Prr3 Proline-rich protein 3, Mus musculus

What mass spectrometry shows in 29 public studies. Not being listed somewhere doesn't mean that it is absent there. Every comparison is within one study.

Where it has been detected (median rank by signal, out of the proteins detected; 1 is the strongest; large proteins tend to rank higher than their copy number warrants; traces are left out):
spinal cord stem cell cultures: rank 2000 of 7700 (1 study)
primary neurons: rank 3700 of 9200 (1 study)
forebrain excitatory neurons: rank 2800 of 4700 (1 study)
cortical neurons: rank 3400 of 5500 (3 studies, 2800 to 3800)
brain: rank 4100 of 7700 (4 studies, 3100 to 5500)
kidney: rank 4100 of 7500 (2 studies, 3300 to 4900)
liver: rank 4500 of 8600 (3 studies, 2900 to 5300)
pancreatic cancer cells: rank 4100 of 7100 (1 study)
hippocampal neurons: rank 4400 of 8000 (1 study)
glomerulus: rank 4300 of 6300 (1 study)
cerebellum: rank 4700 of 6900 (1 study)
glomeruli: rank 5600 of 9700 (1 study)
B cells: rank 5000 of 7500 (1 study)
testis: rank 5400 of 8600 (1 study)
ovary: rank 5200 of 7900 (1 study)
microglia: rank 4900 of 7000 (1 study)

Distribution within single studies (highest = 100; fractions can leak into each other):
fractions of neural stem cells: nucleus 100, whole 43, cytosol 23

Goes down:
brain of C57BL/6J mice | 4 weeks vs 1 week of age | 2.6x (n=9)
primary cortical neurons cultured from E16.5 C57BL/6 mouse embryos | NMDA-induced chemical LTD vs untreated | 1.5x (n=4)
Lin-negative leukemia stem cells sorted from spleens of leukemic mice | Slc6a6 (TauT) knockout vs wild type | 1.8x (n=5)
primary hepatocytes isolated from liver of adult male C57BL/6NTac mice and 2D-cultured vs liver of adult male C57BL/6NTac mice | 24 h 2D culture of primary hepatocytes vs whole liver | quantified only in Liver (n=8)

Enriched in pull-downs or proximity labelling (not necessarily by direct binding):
RNA-bound peptides from brain cells of 12-week-old wild-type and R6/2 Huntington's disease model mice | UV cross-linked vs non-cross-linked, R6/2 model | quantified only in HD UV (n=5)
anti-FLAG pull-downs from nuclear lysates of mouse embryonic stem cells | Smarca5-FLAG pull-down vs untagged wild-type control pull-down | 3.6x (n=3)

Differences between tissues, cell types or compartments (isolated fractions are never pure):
Mus musculus | GFP-positive interneurons vs GFP-negative cells, both sham | 2.8x higher (n=6)
mouse neural stem cells | nucleus vs whole cell input | 2.2x higher (n=4)
mouse neural stem cells | nucleus vs cytosol | 3.7x higher (n=4)